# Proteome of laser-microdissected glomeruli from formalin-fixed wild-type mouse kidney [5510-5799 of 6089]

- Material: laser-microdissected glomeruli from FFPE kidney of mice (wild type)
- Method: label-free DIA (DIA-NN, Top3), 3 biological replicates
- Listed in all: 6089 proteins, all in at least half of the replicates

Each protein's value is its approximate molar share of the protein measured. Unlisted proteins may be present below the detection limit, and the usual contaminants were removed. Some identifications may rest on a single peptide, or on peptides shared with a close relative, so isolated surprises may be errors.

5510. Ribosomal oxygenase 1 (Riox1) [Q9JJF3] | 9.7 ppm
5511. Protein TMED8 (Tmed8) [Q3UHI4] | 9.7 ppm
5512. SWI/SNF-related matrix-associated actin-dependent regulator of chromatin subfamily D member 3 (Smarcd3) [Q6P9Z1] | 9.6 ppm, seen in 2 of 3
5513. Mediator of RNA polymerase II transcription subunit 30 (Med30) [Q9CQI9] | 9.6 ppm
5514. Cyclin-dependent kinase 7 (Cdk7) [Q03147] | 9.6 ppm
5515. RB1-inducible coiled-coil protein 1 (Rb1cc1) [Q9ESK9] | 9.6 ppm
5516. tRNA (cytosine(72)-C(5))-methyltransferase NSUN6 (Nsun6) [Q7TS68] | 9.6 ppm
5517. SH3 domain-binding protein 2 (Sh3bp2) [Q06649] | 9.6 ppm
5518. Potassium-transporting ATPase alpha chain 2 (Atp12a) [Q9Z1W8] | 9.6 ppm
5519. Mesoderm-specific transcript protein (Mest) [Q07646] | 9.5 ppm
5520. Serine racemase (Srr) [Q9QZX7] | 9.5 ppm
5521. HEAT repeat-containing protein 5A (Heatr5a) [Q5PRF0] | 9.5 ppm
5522. Neutrophil cytosol factor 1 (Ncf1) [Q09014] | 9.5 ppm
5523. CMP-sialic acid transporter (Slc35a1) [Q61420] | 9.5 ppm
5524. G protein-coupled receptor kinase 6 (Grk6) [O70293] | 9.5 ppm
5525. S1 RNA-binding domain-containing protein 1 (Srbd1) [Q497V5] | 9.5 ppm
5526. Transforming growth factor-beta receptor-associated protein 1 (Tgfbrap1) [Q3UR70] | 9.4 ppm
5527. Proline-rich AKT1 substrate 1 (Akt1s1) [Q9D1F4] | 9.4 ppm
5528. Leucine repeat adapter protein 25 (Fam89b) [Q9QUI1] | 9.4 ppm
5529. Auxilin (Dnajc6) [Q80TZ3] | 9.4 ppm
5530. Netrin receptor UNC5C (Unc5c) [O08747] | 9.4 ppm
5531. Inositol polyphosphate 5-phosphatase K (Inpp5k) [Q8C5L6] | 9.4 ppm
5532. RAC-gamma serine/threonine-protein kinase (Akt3) [Q9WUA6] | 9.4 ppm
5533. Collagen alpha-1(II) chain (Col2a1) [P28481] | 9.4 ppm, seen in 2 of 3
5534. Signal peptidase complex catalytic subunit SEC11C (Sec11c) [Q9D8V7] | 9.4 ppm
5535. Large ribosomal subunit protein bL32m (Mrpl32) [Q9DCI9] | 9.3 ppm, seen in 2 of 3
5536. E3 ubiquitin-protein ligase TRIM21 (Trim21) [Q62191] | 9.3 ppm
5537. Guanine nucleotide-binding protein subunit alpha-14 (Gna14) [P30677] | 9.3 ppm, seen in 2 of 3
5538. Protein CMSS1 (Cmss1) [Q9CZT6] | 9.3 ppm
5539. Retinoic acid-induced protein 1 (Rai1) [Q61818] | 9.3 ppm
5540. Nuclear protein 1 (Nupr1) [Q9WTK0] | 9.3 ppm
5541. Poly(ADP-ribose) glycohydrolase (Parg) [O88622] | 9.3 ppm
5542. Protein NYNRIN (Nynrin) [Q5DTZ0] | 9.2 ppm
5543. P2R1A-PPP2R2A-interacting phosphatase regulator 1 (Pabir1) [Q9DB52] | 9.2 ppm, seen in 2 of 3
5544. 5'-AMP-activated protein kinase subunit gamma-3 (Prkag3) [Q8BGM7] | 9.2 ppm
5545. Mitochondrial carrier homolog 2 (Mtch2) [Q791V5] | 9.2 ppm
5546. Tissue factor (F3) [P20352] | 9.2 ppm, seen in 2 of 3
5547. Kielin/chordin-like protein (Kcp) [Q3U492] | 9.2 ppm, seen in 2 of 3
5548. Ribonuclease H2 subunit A (Rnaseh2a) [Q9CWY8] | 9.2 ppm
5549. LysM and putative peptidoglycan-binding domain-containing protein 1 (Lysmd1) [Q9D0E3] | 9.2 ppm
5550. Haloacid dehalogenase-like hydrolase domain-containing protein 2 (Hdhd2) [Q3UGR5] | 9.2 ppm
5551. Zinc finger protein 24 (Znf24) [Q91VN1] | 9.2 ppm
5552. A disintegrin and metalloproteinase with thrombospondin motifs 1 (Adamts1) [P97857] | 9.2 ppm
5553. Zinc finger matrin-type protein 4 (Zmat4) [Q8BZ94] | 9.2 ppm, seen in 2 of 3
5554. Transcription factor Sp2 (Sp2) [Q9D2H6] | 9.2 ppm, seen in 2 of 3
5555. Notchless protein homolog 1 (Nle1) [Q8VEJ4] | 9.2 ppm, seen in 2 of 3
5556. Lysosomal acid glucosylceramidase (Gba1) [P17439] | 9.2 ppm
5557. Transmembrane protein 143 (Tmem143) [Q8VD26] | 9.1 ppm
5558. DNA polymerase kappa (Polk) [Q9QUG2] | 9.1 ppm
5559. Protein farnesyltransferase subunit beta (Fntb) [Q8K2I1] | 9.1 ppm
5560. F-box only protein 28 (Fbxo28) [Q8BIG4] | 9.1 ppm
5561. 3-ketodihydrosphingosine reductase (Kdsr) [Q6GV12] | 9.1 ppm
5562. Biogenesis of lysosome-related organelles complex 1 subunit 6 (Bloc1s6) [Q9R0C0] | 9.1 ppm, seen in 2 of 3
5563. BRCA2-interacting transcriptional repressor EMSY (Emsy) [Q8BMB0] | 9.1 ppm
5564. Zinc finger protein DPF3 (Dpf3) [P58269] | 9.1 ppm, seen in 2 of 3
5565. cAMP-dependent protein kinase inhibitor gamma (Pkig) [O70139] | 9.1 ppm, seen in 2 of 3
5566. Hepatocyte growth factor receptor (Met) [P16056] | 9.1 ppm
5567. Krev interaction trapped protein 1 (Krit1) [Q6S5J6] | 9.1 ppm
5568. Tumor protein p63-regulated gene 1-like protein (Tprg1l) [Q9DBS2] | 9.1 ppm
5569. Retinoic acid receptor RXR-beta (Rxrb) [P28704] | 9 ppm
5570. Protein cereblon (Crbn) [Q8C7D2] | 9 ppm
5571. Disintegrin and metalloproteinase domain-containing protein 9 (Adam9) [Q61072] | 9 ppm
5572. Glucose-fructose oxidoreductase domain-containing protein 2 (Gfod2) [Q9CYH5] | 9 ppm
5573. Palmitoyl-protein thioesterase 1 (Ppt1) [O88531] | 9 ppm, seen in 2 of 3
5574. Solute carrier family 13 member 2 (Slc13a2) [Q9ES88] | 9 ppm, seen in 2 of 3
5575. Polyadenylate-binding protein-interacting protein 1 (Paip1) [Q8VE62] | 9 ppm, seen in 2 of 3
5576. Syndecan-3 (Sdc3) [Q64519] | 9 ppm, seen in 2 of 3
5577. Membrane-associated guanylate kinase, WW and PDZ domain-containing protein 1 (Magi1) [Q6RHR9] | 9 ppm
5578. Endoplasmic reticulum-Golgi intermediate compartment protein 2 (Ergic2) [Q9CR89] | 9 ppm
5579. Prolyl 3-hydroxylase 3 (P3h3) [Q8CG70] | 8.9 ppm, seen in 2 of 3
5580. Small integral membrane protein 8 (Smim8) [Q9CQQ0] | 8.9 ppm, seen in 2 of 3
5581. Kelch-like protein 36 (Klhl36) [Q8R124] | 8.9 ppm
5582. Receptor-type tyrosine-protein phosphatase C (Ptprc) [P06800] | 8.9 ppm
5583. Phosphorylase b kinase regulatory subunit alpha, liver isoform (Phka2) [Q8BWJ3] | 8.9 ppm
5584. NADPH oxidase 2 (Cybb) [Q61093] | 8.9 ppm, seen in 2 of 3
5585. Chloride intracellular channel protein 6 (Clic6) [Q8BHB9] | 8.9 ppm, seen in 2 of 3
5586. 4-hydroxyphenylpyruvate dioxygenase (Hpd) [P49429] | 8.9 ppm, seen in 2 of 3
5587. Peptidyl-prolyl cis-trans isomerase FKBP8 (Fkbp8) [O35465] | 8.9 ppm
5588. Pirin (Pir) [Q9D711] | 8.9 ppm, seen in 2 of 3
5589. Katanin p60 ATPase-containing subunit A1 (Katna1) [Q9WV86] | 8.9 ppm, seen in 2 of 3
5590. WD repeat-containing protein 47 (Wdr47) [Q8CGF6] | 8.8 ppm, seen in 2 of 3
5591. Nuclear distribution protein nudE-like 1 (Ndel1) [Q9ERR1] | 8.8 ppm
5592. Synphilin-1 (Sncaip) [Q99ME3] | 8.8 ppm
5593. Kidney mitochondrial carrier protein 1 (Slc25a30) [Q9CR58] | 8.8 ppm, seen in 2 of 3
5594. Protein angel homolog 2 (Angel2) [Q8K1C0] | 8.7 ppm
5595. Patatin-like phospholipase domain-containing protein 2 (Pnpla2) [Q8BJ56] | 8.7 ppm
5596. 5'-deoxynucleotidase HDDC2 (Hddc2) [Q3SXD3] | 8.7 ppm, seen in 2 of 3
5597. tRNA-splicing endonuclease subunit Sen2 (Tsen2) [Q6P7W5] | 8.7 ppm, seen in 2 of 3
5598. Intraflagellar transport protein 25 homolog (Ift25) [Q9D6H2] | 8.7 ppm
5599. Gamma-secretase subunit APH-1A (Aph1a) [Q8BVF7] | 8.7 ppm, seen in 2 of 3
5600. Methenyltetrahydrofolate synthase domain-containing protein (Mthfsd) [Q3URQ7] | 8.7 ppm
5601. ADP-ribose pyrophosphatase, mitochondrial (Nudt9) [Q8BVU5] | 8.7 ppm, seen in 2 of 3
5602. Glycylpeptide N-tetradecanoyltransferase 2 (Nmt2) [O70311] | 8.6 ppm, seen in 2 of 3
5603. Desmoglein-2 (Dsg2) [O55111] | 8.6 ppm, seen in 2 of 3
5604. Epidermal growth factor-like protein 7 (Egfl7) [Q9QXT5] | 8.6 ppm
5605. Uroporphyrinogen-III synthase (Uros) [P51163] | 8.6 ppm
5606. Nucleolar protein 11 (Nol11) [Q8BJW5] | 8.6 ppm, seen in 2 of 3
5607. Spatacsin (Spg11) [Q3UHA3] | 8.5 ppm, seen in 2 of 3
5608. DIS3-like exonuclease 1 (Dis3l) [Q8C0S1] | 8.5 ppm, seen in 2 of 3
5609. Laminin subunit gamma-3 (Lamc3) [Q9R0B6] | 8.5 ppm
5610. E3 ubiquitin-protein ligase RNF181 (Rnf181) [Q9CY62] | 8.5 ppm, seen in 2 of 3
5611. Unconventional myosin-IXa (Myo9a) [Q8C170] | 8.5 ppm
5612. Serum paraoxonase/arylesterase 2 (Pon2) [Q62086] | 8.5 ppm, seen in 2 of 3
5613. Secretory phospholipase A2 receptor (Pla2r1) [Q62028] | 8.5 ppm, seen in 2 of 3
5614. V-set and immunoglobulin domain-containing protein 10 (Vsig10) [D3YX43] | 8.5 ppm, seen in 2 of 3
5615. Small ribosomal subunit protein mS37 (Chchd1) [Q9CQA6] | 8.5 ppm, seen in 2 of 3
5616. Serine/threonine-protein kinase 4 (Stk4) [Q9JI11] | 8.4 ppm, seen in 2 of 3
5617. Palmitoyltransferase ZDHHC20 (Zdhhc20) [Q5Y5T1] | 8.4 ppm, seen in 2 of 3
5618. Fibronectin type-III domain-containing protein 3A (Fndc3a) [Q8BX90] | 8.4 ppm
5619. NF-kappa-B inhibitor-interacting Ras-like protein 2 (Nkiras2) [Q9CR56] | 8.4 ppm, seen in 2 of 3
5620. TBC1 domain family member 23 (Tbc1d23) [Q8K0F1] | 8.4 ppm, seen in 2 of 3
5621. Small ribosomal subunit protein uS12m (Mrps12) [O35680] | 8.4 ppm, seen in 2 of 3
5622. tRNA pseudouridine synthase Pus10 (Pus10) [Q9D3U0] | 8.4 ppm
5623. 3',5'-cyclic-AMP phosphodiesterase 4D (Pde4d) [Q01063] | 8.4 ppm, seen in 2 of 3
5624. 2-hydroxyacyl-CoA lyase 2 (Ilvbl) [Q8BU33] | 8.4 ppm
5625. GPI-anchor transamidase component PIGT (Pigt) [Q8BXQ2] | 8.4 ppm, seen in 2 of 3
5626. Signal transducing adapter molecule 1 (Stam) [P70297] | 8.4 ppm, seen in 2 of 3
5627. DDB1- and CUL4-associated factor 13 (Dcaf13) [Q6PAC3] | 8.4 ppm
5628. Large ribosomal subunit protein eL39 (Rpl39) [P62892] | 8.3 ppm, seen in 2 of 3
5629. Large ribosomal subunit protein bL27m (Mrpl27) [Q99N92] | 8.3 ppm
5630. Integral membrane protein 2C (Itm2c) [Q91VK4] | 8.3 ppm
5631. Vascular endothelial growth factor receptor 1 (Flt1) [P35969] | 8.3 ppm
5632. Transcription factor E2F4 (E2f4) [Q8R0K9] | 8.3 ppm
5633. Selenocysteine insertion sequence-binding protein 2-like (Secisbp2l) [Q6A098] | 8.3 ppm
5634. Pentatricopeptide repeat-containing protein 2, mitochondrial (Ptcd2) [Q8R3K3] | 8.3 ppm, seen in 2 of 3
5635. RNA-binding protein 42 (Rbm42) [Q91V81] | 8.3 ppm
5636. Importin subunit alpha-7 (Kpna6) [O35345] | 8.3 ppm, seen in 2 of 3
5637. Nuclear receptor coactivator 1 (Ncoa1) [P70365] | 8.3 ppm, seen in 2 of 3
5638. tRNA (uracil-5-)-methyltransferase homolog A (Trmt2a) [Q8BNV1] | 8.3 ppm
5639. UBX domain-containing protein 2B (Ubxn2b) [Q0KL01] | 8.3 ppm
5640. U3 small nucleolar RNA-associated protein NOL7 (Nol7) [Q9D7Z3] | 8.3 ppm
5641. Carboxypeptidase N catalytic chain (Cpn1) [Q9JJN5] | 8.3 ppm, seen in 2 of 3
5642. Fructosamine-3-kinase (Fn3k) [Q9ER35] | 8.3 ppm, seen in 2 of 3
5643. Type 2 lactosamine alpha-2,3-sialyltransferase (St3gal6) [Q8VIB3] | 8.2 ppm, seen in 2 of 3
5644. Probable JmjC domain-containing histone demethylation protein 2C (Jmjd1c) [Q69ZK6] | 8.2 ppm
5645. Ankyrin repeat and MYND domain-containing protein 2 (Ankmy2) [Q3TPE9] | 8.2 ppm
5646. Anoctamin-10 (Ano10) [Q8BH79] | 8.2 ppm
5647. Ataxin-3 (Atxn3) [Q9CVD2] | 8.2 ppm
5648. BAR/IMD domain-containing adapter protein 2-like 2 (Baiap2l2) [Q80Y61] | 8.2 ppm, seen in 2 of 3
5649. Neuferricin (Cyb5d2) [Q5SSH8] | 8.2 ppm
5650. Gamma-glutamyl hydrolase (Ggh) [Q9Z0L8] | 8.2 ppm, seen in 2 of 3
5651. Torsin-1B (Tor1b) [Q9ER41] | 8.2 ppm, seen in 2 of 3
5652. Threonine synthase-like 1 (Thnsl1) [Q8BH55] | 8.2 ppm, seen in 2 of 3
5653. Tyrosine-protein kinase SYK (Syk) [P48025] | 8.1 ppm
5654. Histone-lysine N-methyltransferase 2A (Kmt2a) [P55200] | 8.1 ppm, seen in 2 of 3
5655. PAN2-PAN3 deadenylation complex subunit Pan3 (Pan3) [Q640Q5] | 8.1 ppm, seen in 2 of 3
5656. Krueppel-like factor 3 (Klf3) [Q60980] | 8.1 ppm, seen in 2 of 3
5657. Centrosomal protein of 41 kDa (Cep41) [Q99NF3] | 8.1 ppm
5658. Inactive hydroxysteroid dehydrogenase-like protein 1 (Hsdl1) [Q8BTX9] | 8.1 ppm, seen in 2 of 3
5659. Coiled-coil domain-containing protein 25 (Ccdc25) [Q78PG9] | 8.1 ppm, seen in 2 of 3
5660. Ribosomal protein S6 kinase alpha-5 (Rps6ka5) [Q8C050] | 8.1 ppm, seen in 2 of 3
5661. DNA-directed RNA polymerase III subunit RPC6 (Polr3f) [Q921X6] | 8 ppm, seen in 2 of 3
5662. Mitogen-activated protein kinase kinase kinase 8 (Map3k8) [Q07174] | 8 ppm, seen in 2 of 3
5663. cAMP-dependent protein kinase type II-beta regulatory subunit (Prkar2b) [P31324] | 8 ppm
5664. Tetratricopeptide repeat protein 33 (Ttc33) [Q9D6K7] | 8 ppm
5665. GPI alpha-1,2-mannosyltransferase 3 (Pigb) [Q9JJQ0] | 8 ppm
5666. Major facilitator superfamily domain-containing protein 8 (Mfsd8) [Q8BH31] | 8 ppm, seen in 2 of 3
5667. Protein PET117 homolog, mitochondrial (Pet117) [P0DJF2] | 8 ppm, seen in 2 of 3
5668. Endoribonuclease Dicer (Dicer1) [Q8R418] | 8 ppm, seen in 2 of 3
5669. WD repeat-containing protein 62 (Wdr62) [Q3U3T8] | 7.9 ppm, seen in 2 of 3
5670. Mitogen-activated protein kinase 8 (Mapk8) [Q91Y86] | 7.9 ppm, seen in 2 of 3
5671. Holocytochrome c-type synthase (Hccs) [P53702] | 7.9 ppm
5672. Protein CREG1 (Creg1) [O88668] | 7.9 ppm
5673. Semaphorin-3B (Sema3b) [Q62177] | 7.9 ppm
5674. Peptidyl-prolyl cis-trans isomerase NIMA-interacting 1 (Pin1) [Q9QUR7] | 7.9 ppm, seen in 2 of 3
5675. Histone-binding protein RBBP7 (Rbbp7) [Q60973] | 7.9 ppm, seen in 2 of 3
5676. Transmembrane protein 231 (Tmem231) [Q3U284] | 7.9 ppm
5677. IQ motif and SEC7 domain-containing protein 2 (Iqsec2) [Q5DU25] | 7.9 ppm
5678. 3-beta-hydroxysteroid-Delta(8),Delta(7)-isomerase (Ebp) [P70245] | 7.9 ppm, seen in 2 of 3
5679. Transmembrane channel-like protein 6 (Tmc6) [Q7TN60] | 7.9 ppm, seen in 2 of 3
5680. Serine/threonine-protein kinase RIO1 (Riok1) [Q922Q2] | 7.9 ppm, seen in 2 of 3
5681. Eukaryotic translation initiation factor 4E transporter (Eif4enif1) [Q9EST3] | 7.9 ppm, seen in 2 of 3
5682. ADP-ribose glycohydrolase MACROD1 (Macrod1) [Q922B1] | 7.8 ppm, seen in 2 of 3
5683. Lysophosphatidylcholine acyltransferase 2 (Lpcat2) [Q8BYI6] | 7.8 ppm
5684. WD repeat domain phosphoinositide-interacting protein 4 (Wdr45) [Q91VM3] | 7.8 ppm
5685. Centromere protein C (Cenpc) [P49452] | 7.8 ppm, seen in 2 of 3
5686. Matrix metalloproteinase-14 (Mmp14) [P53690] | 7.8 ppm
5687. STAM-binding protein (Stambp) [Q9CQ26] | 7.8 ppm, seen in 2 of 3
5688. Tyrosine-protein kinase receptor TYRO3 (Tyro3) [P55144] | 7.8 ppm, seen in 2 of 3
5689. Semaphorin-4D (Sema4d) [O09126] | 7.7 ppm
5690. Mitogen-activated protein kinase kinase kinase 11 (Map3k11) [Q80XI6] | 7.7 ppm
5691. Rap1 GTPase-activating protein 2 (Rap1gap2) [Q5SVL6] | 7.7 ppm, seen in 2 of 3
5692. Follistatin-related protein 1 (Fstl1) [Q62356] | 7.7 ppm
5693. MICOS complex subunit MIC13 (Micos13) [Q8R404] | 7.7 ppm
5694. Mitogen-activated protein kinase kinase kinase 7 (Map3k7) [Q62073] | 7.7 ppm, seen in 2 of 3
5695. Rho GTPase-activating protein 42 (Arhgap42) [B2RQE8] | 7.6 ppm, seen in 2 of 3
5696. Peroxisomal membrane protein PEX16 (Pex16) [Q91XC9] | 7.6 ppm
5697. Excitatory amino acid transporter 3 (Slc1a1) [P51906] | 7.6 ppm, seen in 2 of 3
5698. Nondiscriminating glutamyl-tRNA synthetase EARS2, mitochondrial (Ears2) [Q9CXJ1] | 7.6 ppm
5699. Zinc finger HIT domain-containing protein 2 (Znhit2) [Q9QY66] | 7.6 ppm, seen in 2 of 3
5700. EEF1A lysine methyltransferase 2 (Eef1akmt2) [Q9D853] | 7.6 ppm, seen in 2 of 3
5701. Nuclear speckle splicing regulatory protein 1 (Nsrp1) [Q5NCR9] | 7.5 ppm, seen in 2 of 3
5702. Germinal-center associated nuclear protein (Mcm3ap) [Q9WUU9] | 7.5 ppm, seen in 2 of 3
5703. Zinc-regulated GTPase metalloprotein activator 1 (Zng1) [Q8VEH6] | 7.5 ppm, seen in 2 of 3
5704. Active regulator of SIRT1 (Rps19bp1) [Q8C6B9] | 7.5 ppm
5705. TGF-beta-activated kinase 1 and MAP3K7-binding protein 2 (Tab2) [Q99K90] | 7.5 ppm, seen in 2 of 3
5706. Ubiquitin-conjugating enzyme E2 J1 (Ube2j1) [Q9JJZ4] | 7.4 ppm
5707. Selenide, water dikinase 2 (Sephs2) [P97364] | 7.4 ppm, seen in 2 of 3
5708. Cilia- and flagella-associated protein 410 (Cfap410) [Q8C6G1] | 7.3 ppm, seen in 2 of 3
5709. Nucleoporin NUP42 (Nup42) [Q8CIC2] | 7.3 ppm
5710. Protein MANBAL (Manbal) [Q9D8X0] | 7.3 ppm
5711. Leucine-rich repeat serine/threonine-protein kinase 2 (Lrrk2) [Q5S006] | 7.3 ppm, seen in 2 of 3
5712. Ras-like protein family member 12 (Rasl12) [Q08AT1] | 7.3 ppm, seen in 2 of 3
5713. E3 ubiquitin-protein ligase KCMF1 (Kcmf1) [Q80UY2] | 7.3 ppm, seen in 2 of 3
5714. Cell division cycle protein 27 homolog (Cdc27) [A2A6Q5] | 7.3 ppm, seen in 2 of 3
5715. Regulator of MON1-CCZ1 complex (Rmc1) [Q8VC42] | 7.3 ppm
5716. Acyl-CoA 6-desaturase (Fads2) [Q9Z0R9] | 7.3 ppm
5717. Carboxylesterase 1C (Ces1c) [P23953] | 7.3 ppm, seen in 2 of 3
5718. Leucine-rich repeat and calponin homology domain-containing protein 4 (Lrch4) [Q921G6] | 7.3 ppm
5719. Nuclear factor of activated T-cells, cytoplasmic 2 (Nfatc2) [Q60591] | 7.3 ppm, seen in 2 of 3
5720. Lysosomal acid phosphatase (Acp2) [P24638] | 7.2 ppm, seen in 2 of 3
5721. Mediator of RNA polymerase II transcription subunit 14 (Med14) [A2ABV5] | 7.2 ppm
5722. tRNA (cytosine(38)-C(5))-methyltransferase (Trdmt1) [O55055] | 7.2 ppm, seen in 2 of 3
5723. Phosphatidate phosphatase LPIN2 (Lpin2) [Q99PI5] | 7.2 ppm
5724. Core-binding factor subunit beta (Cbfb) [Q08024] | 7.2 ppm, seen in 2 of 3
5725. Lipoyl amidotransferase LIPT1, mitochondrial (Lipt1) [Q8VCM4] | 7.2 ppm, seen in 2 of 3
5726. U3 small nucleolar RNA-associated protein 14 homolog A (Utp14a) [Q640M1] | 7.2 ppm, seen in 2 of 3
5727. Transcription initiation factor TFIID subunit 8 (Taf8) [Q9EQH4] | 7.1 ppm, seen in 2 of 3
5728. Glycerol-3-phosphate acyltransferase 3 (Gpat3) [Q8C0N2] | 7.1 ppm
5729. Nuclear cap-binding protein subunit 2 (Ncbp2) [Q9CQ49] | 7.1 ppm, seen in 2 of 3
5730. Cardiomyopathy-associated protein 5 (Cmya5) [Q70KF4] | 7.1 ppm, seen in 2 of 3
5731. Serine/threonine-protein phosphatase 6 catalytic subunit (Ppp6c) [Q9CQR6] | 7.1 ppm, seen in 2 of 3
5732. Tumor-associated calcium signal transducer 2 (Tacstd2) [Q8BGV3] | 7.1 ppm
5733. V-type proton ATPase subunit d 2 (Atp6v0d2) [Q80SY3] | 7 ppm
5734. Telomerase-binding protein EST1A (Smg6) [P61406] | 7 ppm, seen in 2 of 3
5735. AP-4 complex subunit sigma-1 (Ap4s1) [Q9WVL1] | 7 ppm
5736. Diacylglycerol kinase theta (Dgkq) [Q6P5E8] | 7 ppm, seen in 2 of 3
5737. Transcription initiation factor TFIID subunit 4B (Taf4b) [G5E8Z2] | 7 ppm, seen in 2 of 3
5738. Replication factor C subunit 1 (Rfc1) [P35601] | 7 ppm
5739. Proteinase-activated receptor 1 (F2r) [P30558] | 7 ppm, seen in 2 of 3
5740. Mitochondrial basic amino acids transporter (Slc25a29) [Q8BL03] | 7 ppm, seen in 2 of 3
5741. Cytoplasmic dynein 2 heavy chain 1 (Dync2h1) [Q45VK7] | 7 ppm
5742. E3 ubiquitin-protein ligase listerin (Ltn1) [Q6A009] | 7 ppm
5743. Aquaporin-3 (Aqp3) [Q8R2N1] | 7 ppm
5744. SH3KBP1-binding protein 1 (Shkbp1) [Q6P7W2] | 7 ppm, seen in 2 of 3
5745. Histone deacetylase 5 (Hdac5) [Q9Z2V6] | 6.9 ppm, seen in 2 of 3
5746. Tubulin epsilon and delta complex protein 2 (Tedc2) [Q6GQV0] | 6.9 ppm
5747. Ecotropic viral integration site 5 protein (Evi5) [P97366] | 6.9 ppm, seen in 2 of 3
5748. Mortality factor 4-like protein 1 (Morf4l1) [P60762] | 6.9 ppm, seen in 2 of 3
5749. CUE domain-containing protein 2 (Cuedc2) [Q9CXX9] | 6.9 ppm, seen in 2 of 3
5750. U3 small nucleolar ribonucleoprotein protein IMP3 (Imp3) [Q921Y2] | 6.9 ppm, seen in 2 of 3
5751. Kynurenine formamidase (Afmid) [Q8K4H1] | 6.9 ppm, seen in 2 of 3
5752. Pentatricopeptide repeat-containing protein 1, mitochondrial (Ptcd1) [Q8C2E4] | 6.9 ppm, seen in 2 of 3
5753. Dihydropyrimidinase-related protein 1 (Crmp1) [P97427] | 6.9 ppm
5754. TNFAIP3-interacting protein 2 (Tnip2) [Q99JG7] | 6.9 ppm, seen in 2 of 3
5755. Polyisoprenoid diphosphate/phosphate phosphohydrolase PLPP6 (Plpp6) [Q9D4F2] | 6.9 ppm
5756. Transcription elongation factor, mitochondrial (Tefm) [Q5SSK3] | 6.9 ppm
5757. Syntenin-1 (Sdcbp) [O08992] | 6.8 ppm
5758. Receptor expression-enhancing protein 5 (Reep5) [Q60870] | 6.8 ppm, seen in 2 of 3
5759. CST complex subunit STN1 (Stn1) [Q8K2X3] | 6.8 ppm
5760. Ribonuclease H2 subunit C (Rnaseh2c) [Q9CQ18] | 6.8 ppm, seen in 2 of 3
5761. Glucocorticoid modulatory element-binding protein 1 (Gmeb1) [Q9JL60] | 6.8 ppm, seen in 2 of 3
5762. Mitochondrial coenzyme A diphosphatase NUDT8 (Nudt8) [Q9CR24] | 6.8 ppm, seen in 2 of 3
5763. tRNA (guanine(27)-N(2))-dimethyltransferase (Trmt1l) [A2RSY6] | 6.8 ppm
5764. Tetratricopeptide repeat protein 7A (Ttc7a) [Q8BGB2] | 6.7 ppm, seen in 2 of 3
5765. Lysyl oxidase homolog 2 (Loxl2) [P58022] | 6.7 ppm
5766. Connector enhancer of kinase suppressor of ras 3 (Cnksr3) [Q8BMA3] | 6.7 ppm
5767. KICSTOR complex protein kaptin (Kptn) [Q8VCX6] | 6.7 ppm, seen in 2 of 3
5768. Ras association domain-containing protein 7 (Rassf7) [Q9DD19] | 6.7 ppm, seen in 2 of 3
5769. Kinesin-like protein KIFC1 (Kifc1) [Q9QWT9] | 6.7 ppm
5770. Inter-alpha-trypsin inhibitor heavy chain H3 (Itih3) [Q61704] | 6.7 ppm, seen in 2 of 3
5771. Chronophin (Pdxp) [P60487] | 6.7 ppm
5772. Platelet glycoprotein Ib alpha chain (Gp1ba) [O35930] | 6.7 ppm
5773. Thrombospondin-4 (Thbs4) [Q9Z1T2] | 6.7 ppm
5774. Zinc finger protein 318 (Znf318) [Q99PP2] | 6.7 ppm, seen in 2 of 3
5775. Replication protein A 32 kDa subunit (Rpa2) [Q62193] | 6.7 ppm, seen in 2 of 3
5776. Epithelial membrane protein 2 (Emp2) [O88662] | 6.7 ppm
5777. Actin nucleation-promoting factor WAS (Was) [P70315] | 6.6 ppm, seen in 2 of 3
5778. Spliceosome-associated protein CWC27 homolog (Cwc27) [Q3TKY6] | 6.6 ppm
5779. Rho guanine nucleotide exchange factor 25 (Arhgef25) [Q9CWR0] | 6.6 ppm
5780. Fas-activated serine/threonine kinase (Fastk) [Q9JIX9] | 6.6 ppm, seen in 2 of 3
5781. Solute carrier family 2, facilitated glucose transporter member 4 (Slc2a4) [P14142] | 6.6 ppm, seen in 2 of 3
5782. Protein SLX4IP (Slx4ip) [Q9D7Y9] | 6.6 ppm, seen in 2 of 3
5783. Phosphatidate cytidylyltransferase, mitochondrial (Tamm41) [Q3TUH1] | 6.6 ppm, seen in 2 of 3
5784. Pyrin and HIN domain-containing protein 1 (Pyhin1) [Q8BV49] | 6.6 ppm
5785. Copine-9 (Cpne9) [Q1RLL3] | 6.6 ppm, seen in 2 of 3
5786. tRNA pseudouridine synthase-like 1 (Pusl1) [A2ADA5] | 6.5 ppm, seen in 2 of 3
5787. LIX1-like protein (Lix1l) [Q8BQ89] | 6.5 ppm, seen in 2 of 3
5788. Cleavage stimulation factor subunit 1 (Cstf1) [Q99LC2] | 6.5 ppm, seen in 2 of 3
5789. Complement component C8 alpha chain (C8a) [Q8K182] | 6.5 ppm, seen in 2 of 3
5790. Transcription factor SOX-5 (Sox5/Sox6) [P35710] | 6.5 ppm
5791. Ribose-5-phosphate isomerase (Rpia) [P47968] | 6.5 ppm, seen in 2 of 3
5792. C-type lectin domain family 14 member A (Clec14a) [Q8VCP9] | 6.5 ppm
5793. 7-dehydrocholesterol reductase (Dhcr7) [O88455] | 6.4 ppm, seen in 2 of 3
5794. Fatty acid CoA ligase Acsl3 (Acsl3) [Q9CZW4] | 6.4 ppm
5795. STARD3 N-terminal-like protein (Stard3nl) [Q9DCI3] | 6.4 ppm, seen in 2 of 3
5796. Sp110 nuclear body protein (Sp110) [Q8BVK9] | 6.4 ppm
5797. Syntaxin-11 (Stx11) [Q9D3G5] | 6.4 ppm, seen in 2 of 3
5798. Coiled-coil-helix-coiled-coil-helix domain-containing protein 7 (Chchd7) [Q8K2Q5] | 6.4 ppm, seen in 2 of 3
5799. Ribosome-recycling factor, mitochondrial (Mrrf) [Q9D6S7] | 6.4 ppm, seen in 2 of 3